**Neurospora crassa NCU05289 (Nucleolar GTP-binding protein 1)**

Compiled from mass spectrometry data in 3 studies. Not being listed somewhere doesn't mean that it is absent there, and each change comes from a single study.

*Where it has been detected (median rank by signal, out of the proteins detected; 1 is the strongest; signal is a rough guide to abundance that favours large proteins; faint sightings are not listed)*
• mycelium [#680 of 3600 (1 study)]
• cultured cells [#670 of 3200 (2 studies, 370 to 970)]
• conidia [#990 of 3600 (1 study)]